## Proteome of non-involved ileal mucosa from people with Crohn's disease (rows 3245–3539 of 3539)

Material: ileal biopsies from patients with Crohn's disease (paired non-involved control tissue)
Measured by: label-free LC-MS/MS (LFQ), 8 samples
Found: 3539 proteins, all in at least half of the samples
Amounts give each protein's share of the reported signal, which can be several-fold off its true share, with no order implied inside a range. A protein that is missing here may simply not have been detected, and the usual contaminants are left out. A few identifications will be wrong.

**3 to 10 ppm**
ABCC1 (Multidrug resistance-associated protein 1)
ABCC2 (ATP-binding cassette sub-family C member 2)
ACTR10 (Actin-related protein 10)
ADISSP (Adipose-secreted signaling protein)
AHCTF1 (Protein ELYS)
AHNAK2 (Protein AHNAK2)
ALPL (Alkaline phosphatase, tissue-nonspecific isozyme)
ANKRD13A (Ankyrin repeat domain-containing protein 13A)
ARHGEF18 (Rho guanine nucleotide exchange factor 18)
ASCC3 (Activating signal cointegrator 1 complex subunit 3)
ATE1 (Arginyl-tRNA--protein transferase 1)
ATM (Serine-protein kinase ATM)
ATP2C1 (Calcium-transporting ATPase type 2C member 1)
ATP8A1 (Phospholipid-transporting ATPase IA)
ATRN (Attractin)
AZU1 (Azurocidin)
BCAR1 (Breast cancer anti-estrogen resistance protein 1)
BTN3A3/BTN3A1 (Butyrophilin subfamily 3 member A3)
C2 (Complement C2)
C6 (Complement component C6)
CALCOCO2 (Calcium-binding and coiled-coil domain-containing protein 2)
CAMK2G (Calcium/calmodulin-dependent protein kinase type II subunit gamma)
CCDC50 (Coiled-coil domain-containing protein 50)
CCDC86 (Coiled-coil domain-containing protein 86)
CCNY (Cyclin-Y)
CD302 (CD302 antigen)
CD99L2 (CD99 antigen-like protein 2)
CDC16 (Cell division cycle protein 16 homolog)
CDC42EP4 (Cdc42 effector protein 4)
CELA2A (Chymotrypsin-like elastase family member 2A)
CEP43 (Centrosomal protein 43)
CGGBP1 (CGG triplet repeat-binding protein 1)
CIAO3/NARF (Cytosolic iron-sulfur assembly component 3)
CLIC6 (Chloride intracellular channel protein 6)
CLMN (Calmin)
COG2 (Conserved oligomeric Golgi complex subunit 2)
COL28A1 (Collagen alpha-1(XXVIII) chain)
COMMD4 (COMM domain-containing protein 4)
COPS7B (COP9 signalosome complex subunit 7b)
CPA1 (Carboxypeptidase A1)
CRABP1 (Cellular retinoic acid-binding protein 1)
CSNK1D/CSNK1E (Casein kinase I isoform delta)
CTPS1 (CTP synthase 1)
CWF19L1 (CWF19-like protein 1)
CYB5R4 (Cytochrome b5 reductase 4)
CYP2J2 (Cytochrome P450 2J2)
DERL2 (Derlin-2)
DHX38 (Pre-mRNA-splicing factor ATP-dependent RNA helicase PRP16)
DNAJB12 (DnaJ homolog subfamily B member 12)
DNAJB4 (DnaJ homolog subfamily B member 4)
DNAJC21 (DnaJ homolog subfamily C member 21)
DNTTIP2 (Deoxynucleotidyltransferase terminal-interacting protein 2)
DOCK10 (Dedicator of cytokinesis protein 10)
DRAP1 (Dr1-associated corepressor)
EFR3A (Protein EFR3 homolog A)
EIF2B4 (Translation initiation factor eIF2B subunit delta)
EIPR1 (EARP and GARP complex-interacting protein 1)
EML1 (Echinoderm microtubule-associated protein-like 1)
EPB41L1 (Band 4.1-like protein 1)
ERBB2 (Receptor tyrosine-protein kinase erbB-2)
F10 (Coagulation factor X)
FAM234A (Protein FAM234A)
FAM98A (Protein FAM98A)
FAM98C (Protein FAM98C)
FDFT1 (Squalene synthase)
FMR1 (Fragile X messenger ribonucleoprotein 1)
FNDC3B (Fibronectin type III domain-containing protein 3B)
GABARAPL2 (Gamma-aminobutyric acid receptor-associated protein-like 2)
GEMIN5 (Gem-associated protein 5)
GET4 (Golgi to ER traffic protein 4 homolog)
GIMAP5 (GTPase IMAP family member 5)
GOLGA1 (Golgin subfamily A member 1)
GOLM2 (Protein GOLM2)
GOSR2 (Golgi SNAP receptor complex member 2)
GRAMD4 (GRAM domain-containing protein 4)
GRK6/GRK4/GRK5 (G protein-coupled receptor kinase 6)
GRTP1 (Growth hormone-regulated TBC protein 1)
GSTA2 (Glutathione S-transferase A2)
GYS1 (Glycogen [starch] synthase, muscle)
HCK (Tyrosine-protein kinase HCK)
HSPA13 (Heat shock 70 kDa protein 13)
HSPB6 (Heat shock protein beta-6)
IFI30 (Gamma-interferon-inducible lysosomal thiol reductase)
IGKV4-1 (Immunoglobulin kappa variable 4-1)
IMPA2 (Inositol monophosphatase 2)
IPO9 (Importin-9)
IRF4 (Interferon regulatory factor 4)
ITPKA (Inositol-trisphosphate 3-kinase A)
ITPR2 (Inositol 1,4,5-trisphosphate-gated calcium channel ITPR2)
KIF1C (Kinesin-like protein KIF1C)
LARS2 (Leucine--tRNA ligase, mitochondrial)
LBP (Lipopolysaccharide-binding protein)
LEMD3 (Inner nuclear membrane protein Man1)
LMAN2L (VIP36-like protein)
LSM1 (U6 snRNA-associated Sm-like protein LSm1)
MAGED2/MAGED1 (Melanoma-associated antigen D2)
MEMO1 (Protein MEMO1)
MGAM2 (Probable maltase-glucoamylase 2)
MLST8 (Target of rapamycin complex subunit LST8)
MORC3 (MORC family CW-type zinc finger protein 3)
MPEG1 (Macrophage-expressed gene 1 protein)
MPG (DNA-3-methyladenine glycosylase)
MRPS30 (Large ribosomal subunit protein mL65)
MSH6 (DNA mismatch repair protein Msh6)
MSI2 (RNA-binding protein Musashi homolog 2)
MTFR1L (Mitochondrial fission regulator 1-like)
MYBBP1A (Myb-binding protein 1A)
MYO5C (Unconventional myosin-Vc)
NBAS (NBAS subunit of NRZ tethering complex)
NDUFAF1 (Complex I intermediate-associated protein 30, mitochondrial)
NIFK (MKI67 FHA domain-interacting nucleolar phosphoprotein)
NUDCD1 (NudC domain-containing protein 1)
NUDCD3 (NudC domain-containing protein 3)
NUDT4 (Diphosphoinositol polyphosphate phosphohydrolase 2)
OTULINL (Inactive ubiquitin thioesterase OTULINL)
PAFAH2 (Platelet-activating factor acetylhydrolase 2, cytoplasmic)
PAG1 (Phosphoprotein associated with glycosphingolipid-enriched microdomains 1)
PARP9 (Protein mono-ADP-ribosyltransferase PARP9)
PBRM1 (Protein polybromo-1)
PDCD11 (Protein RRP5 homolog)
PDCL3 (Phosducin-like protein 3)
PIP4K2B (Phosphatidylinositol 5-phosphate 4-kinase type-2 beta)
PIR (Pirin)
PLA2G4A (Cytosolic phospholipase A2)
PLAT (Tissue-type plasminogen activator)
PODXL (Podocalyxin)
POGLUT3 (Protein O-glucosyltransferase 3)
PPFIBP2 (Liprin-beta-2)
PPIG (Peptidyl-prolyl cis-trans isomerase G)
PPP1R21 (Protein phosphatase 1 regulatory subunit 21)
PPP4C (Serine/threonine-protein phosphatase 4 catalytic subunit)
PQBP1 (Polyglutamine-binding protein 1)
PTPN9 (Tyrosine-protein phosphatase non-receptor type 9)
PYCR1 (Pyrroline-5-carboxylate reductase 1, mitochondrial)
PYURF (Protein preY, mitochondrial)
QPRT (Nicotinate-nucleotide pyrophosphorylase [carboxylating])
RAP2B (Ras-related protein Rap-2b)
RASA1 (Ras GTPase-activating protein 1)
RBM26 (RNA-binding protein 26)
RILP (Rab-interacting lysosomal protein)
RNF114 (E3 ubiquitin-protein ligase RNF114)
RNMT (mRNA cap guanine-N(7) methyltransferase)
RPRD1A (Regulation of nuclear pre-mRNA domain-containing protein 1A)
RRAGC/RRAGD (Ras-related GTP-binding protein C)
RSF1 (Remodeling and spacing factor 1)
RTCA (RNA 3'-terminal phosphate cyclase)
RWDD1 (RWD domain-containing protein 1)
SCN7A (Sodium channel protein type 7 subunit alpha)
SELENOS (Selenoprotein S)
SETD3 (Actin-histidine N-methyltransferase)
SFT2D3 (Vesicle transport protein SFT2C)
SGSM3 (Small G protein signaling modulator 3)
SLC1A5 (Neutral amino acid transporter B(0))
SLC35B2 (Adenosine 3'-phospho 5'-phosphosulfate transporter 1)
SLFN5 (Schlafen family member 5)
SNX15 (Sorting nexin-15)
SOAT1 (Sterol O-acyltransferase 1)
SPG21 (Maspardin)
SYMPK (Symplekin)
TBC1D10C (Carabin)
TBC1D9B (TBC1 domain family member 9B)
TBCE (Tubulin-specific chaperone E)
TBL3 (Transducin beta-like protein 3)
TCF25 (Ribosome quality control complex subunit TCF25)
TCIRG1 (V-type proton ATPase 116 kDa subunit a 3)
TFCP2 (Alpha-globin transcription factor CP2)
THEMIS2 (Protein THEMIS2)
THNSL1 (Threonine synthase-like 1)
TMEM102 (Transmembrane protein 102)
TMIGD1 (Transmembrane and immunoglobulin domain-containing protein 1)
TNPO2 (Transportin-2)
TOR1B (Torsin-1B)
TRAPPC3 (Trafficking protein particle complex subunit 3)
TRIM14 (Tripartite motif-containing protein 14)
TRIP4 (Activating signal cointegrator 1)
TRPM4 (Transient receptor potential cation channel subfamily M member 4)
TTC1 (Tetratricopeptide repeat protein 1)
TUBG1/TUBG2 (Tubulin gamma-1 chain)
UBAP1 (Ubiquitin-associated protein 1)
UBR2 (E3 ubiquitin-protein ligase UBR2)
USP34 (Ubiquitin carboxyl-terminal hydrolase 34)
UTP14A/UTP14C (U3 small nucleolar RNA-associated protein 14 homolog A)
VIRMA (Protein virilizer homolog)
VPS37A (Vacuolar protein sorting-associated protein 37A)
WIPF1 (WAS/WASL-interacting protein family member 1)
WTAP (Pre-mRNA-splicing regulator WTAP)
YBX3 (Y-box-binding protein 3)
YTHDC1 (YTH domain-containing protein 1)
ZNF830 (Zinc finger protein 830)

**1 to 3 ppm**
AAK1 (AP2-associated protein kinase 1)
ACSL1 (Long-chain-fatty-acid--CoA ligase 1)
ANAPC5 (Anaphase-promoting complex subunit 5)
ANAPC7 (Anaphase-promoting complex subunit 7)
AP1G2 (AP-1 complex subunit gamma-like 2)
APAF1 (Apoptotic protease-activating factor 1)
APBB1IP (Amyloid beta A4 precursor protein-binding family B member 1-interacting protein)
ARHGAP30 (Rho GTPase-activating protein 30)
ASAH2 (Neutral ceramidase)
ATF7IP (Activating transcription factor 7-interacting protein 1)
ATP6V0A2 (V-type proton ATPase 116 kDa subunit a 2)
BACH1 (Transcription regulator protein BACH1)
BAG4 (BAG family molecular chaperone regulator 4)
BAIAP2L1 (BAR/IMD domain-containing adapter protein 2-like 1)
C11orf96 (Uncharacterized protein C11orf96)
C2CD2L (Phospholipid transfer protein C2CD2L)
C5orf22 (UPF0489 protein C5orf22)
CDC27 (Cell division cycle protein 27 homolog)
CDK1/CDK2 (Cyclin-dependent kinase 1)
CGREF1 (Cell growth regulator with EF hand domain protein 1)
CHD2 (Chromodomain-helicase-DNA-binding protein 2)
CLASP2 (CLIP-associating protein 2)
CNPY4 (Protein canopy homolog 4)
COMMD1 (COMM domain-containing protein 1)
COMMD9 (COMM domain-containing protein 9)
COX11 (Cytochrome c oxidase assembly protein COX11, mitochondrial)
CYTH1 (Cytohesin-1)
DICER1 (Endoribonuclease Dicer)
DOK2 (Docking protein 2)
ELAC2 (Zinc phosphodiesterase ELAC protein 2)
ERC1 (ELKS/Rab6-interacting/CAST family member 1)
EXOC6 (Exocyst complex component 6)
FADD (FAS-associated death domain protein)
FER1L6 (Fer-1-like protein 6)
FERRY3 (Ferry endosomal RAB5 effector complex subunit 3)
FIP1L1 (Pre-mRNA 3'-end-processing factor FIP1)
FRYL (Protein furry homolog-like)
GATA6/GATA4 (Transcription factor GATA-6)
GATAD2B (Transcriptional repressor p66-beta)
GIT1 (ARF GTPase-activating protein GIT1)
GTPBP6 (Putative GTP-binding protein 6)
HMG20A (High mobility group protein 20A)
IMPACT (Protein IMPACT)
IRF8 (Interferon regulatory factor 8)
ITGAL (Integrin alpha-L)
ITPR1 (Inositol 1,4,5-trisphosphate-gated calcium channel ITPR1)
KIF13A (Kinesin-like protein KIF13A)
KIF16B (Kinesin-like protein KIF16B)
LCP2 (Lymphocyte cytosolic protein 2)
LSM7 (U6 snRNA-associated Sm-like protein LSm7)
MAN1A2 (Mannosyl-oligosaccharide 1,2-alpha-mannosidase IB)
MCRS1 (Microspherule protein 1)
METTL1 (tRNA (guanine-N(7)-)-methyltransferase)
MFSD10 (Major facilitator superfamily domain-containing protein 10)
MICOS13 (MICOS complex subunit MIC13)
MOSPD2 (Motile sperm domain-containing protein 2)
MPP7 (MAGUK p55 subfamily member 7)
MT-ND1 (NADH-ubiquinone oxidoreductase chain 1)
MYO9B (Unconventional myosin-IXb)
NAA25 (N-alpha-acetyltransferase 25, NatB auxiliary subunit)
NCALD (Neurocalcin-delta)
NELFB (Negative elongation factor B)
NTMT1 (N-terminal Xaa-Pro-Lys N-methyltransferase 1)
NUP188 (Nucleoporin NUP188)
OSBPL3 (Oxysterol-binding protein-related protein 3)
OTULIN (Ubiquitin thioesterase otulin)
PANK3 (Pantothenate kinase 3)
PATJ (InaD-like protein)
PDK1 ([Pyruvate dehydrogenase (acetyl-transferring)] kinase isozyme 1, mitochondrial)
PHF3 (PHD finger protein 3)
PKN1 (Serine/threonine-protein kinase N1)
PLCB2 (1-phosphatidylinositol 4,5-bisphosphate phosphodiesterase beta-2)
POGZ (Pogo transposable element with ZNF domain)
PPP4R1 (Serine/threonine-protein phosphatase 4 regulatory subunit 1)
PRUNE2 (Protein prune homolog 2)
PSTPIP1 (Proline-serine-threonine phosphatase-interacting protein 1)
RAB30 (Ras-related protein Rab-30)
SBF1 (Myotubularin-related protein 5)
SELENOP (Selenoprotein P)
SERINC1 (Serine incorporator 1)
SERPINA7 (Thyroxine-binding globulin)
SIRT3 (NAD-dependent protein deacetylase sirtuin-3, mitochondrial)
SIRT5 (NAD-dependent protein deacylase sirtuin-5, mitochondrial)
SMPDL3B (Acid sphingomyelinase-like phosphodiesterase 3b)
SPARC (SPARC)
SRBD1 (S1 RNA-binding domain-containing protein 1)
STUB1 (E3 ubiquitin-protein ligase CHIP)
STX10 (Syntaxin-10)
STX11 (Syntaxin-11)
TMEM70 (Transmembrane protein 70, mitochondrial)
TMOD1 (Tropomodulin-1)
TOM1L2 (TOM1-like protein 2)
TOMM34 (Mitochondrial import receptor subunit TOM34)
TRIM11 (E3 ubiquitin-protein ligase TRIM11)
TRIM38 (E3 ubiquitin-protein ligase TRIM38)
UBAC2 (Ubiquitin-associated domain-containing protein 2)
UBR5 (E3 ubiquitin-protein ligase UBR5)
UQCC1 (Ubiquinol-cytochrome c reductase complex assembly factor 1)
VPS26C (Vacuolar protein sorting-associated protein 26C)
WFS1 (Wolframin)
WNK1 (Serine/threonine-protein kinase WNK1)
XAB2 (Pre-mRNA-splicing factor SYF1)

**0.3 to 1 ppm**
CYP1A1 (Cytochrome P450 1A1)
ERCC3 (General transcription and DNA repair factor IIH helicase/translocase subunit XPB)
GTF2E1 (General transcription factor IIE subunit 1)
NBEAL2 (Neurobeachin-like protein 2)